TG 62:14

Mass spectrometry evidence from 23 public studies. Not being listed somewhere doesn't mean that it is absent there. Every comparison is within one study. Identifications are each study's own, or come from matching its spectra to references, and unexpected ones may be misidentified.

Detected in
- blood plasma (Homo sapiens)  5 studies
- liver (Mus musculus)  4 studies
- retina (Mus musculus)  3 studies
- heart (Mus musculus)  2 studies
- kidney (Mus musculus)  2 studies
- sciatic nerve (Mus musculus)  2 studies
- blood plasma (Mus musculus)  2 studies
- blood plasma (Rattus norvegicus)  2 studies
- BT-549 cells (Homo sapiens)  1 study
- prostate (Homo sapiens)  1 study
- dorsal root ganglion (Mus musculus)  1 study
- epididymal adipose tissue (Mus musculus)  1 study
- cerebral cortex (Mus musculus)  1 study
- skeletal muscle (Mus musculus)  1 study
- blood serum (Mus musculus)  1 study
- supraspinatus muscle (Rattus norvegicus)  1 study

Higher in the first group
- blood plasma of male C57BL/6 mice; high-fat diet vs control diet, at 16 weeks: 5.3x (n=10)
- blood plasma of male C57BL/6 mice; high-fat diet vs control diet, at 24 weeks: 4.4x (n=8)
- plasma of male Sprague-Dawley rats; isoproterenol-induced myocardial ischemia vs control: 1.7x (n=6)
- serum of adult mice; fasted vs fed in TgL mice after tamoxifen: 1.7x (n=4)
- human BT-549 breast cancer cells; eleostearic acid (25 µM, 8 h) vs vehicle, both with non-targeting siRNA: 8.2x (n=3)
- human BT-549 breast cancer cells; eleostearic acid (25 µM, 8 h) vs vehicle, both with ACSL1 siRNA: 7.3x (n=3)
- dorsal root ganglia of male C57BL/6 mice; high-fat diet vs control diet, at 16 weeks: 3.8x (n=10)
- dorsal root ganglia of male C57BL/6 mice; high-fat diet vs control diet, at 24 weeks: 5x (n=10)
- sciatic nerve of mice; db/db diabetic vs db/m control: 2.6x (n=10)
- left supraspinatus muscle of rats; 10 days after rotator cuff tear vs before tear: 7.5x (n=5)
- left supraspinatus muscle of rats; 30 days after rotator cuff tear vs before tear: 8.6x (n=5)
- left supraspinatus muscle of rats; 60 days after rotator cuff tear vs before tear: 25x (n=5)

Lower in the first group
- blood plasma of male C57BL/6 mice; diet reversal to 10% fat vs continued high-fat diet, at 24 weeks: 1.8x (n=8)
- plasma of female mice with experimental autoimmune encephalomyelitis; lauric acid-rich diet vs normal chow, both with vehicle: 880x (n=9)
- blood plasma of rats fed a low-fat control diet; after meal vs before meal, control low-fat diet: 2.1x (n=10)
- blood plasma of rats fed a high-fat diet; after meal vs before meal, high-fat diet: 3.5x (n=10)
- dorsal root ganglia of male C57BL/6 mice; diet reversal to 10% fat vs continued high-fat diet, at 24 weeks: 6.3x (n=10)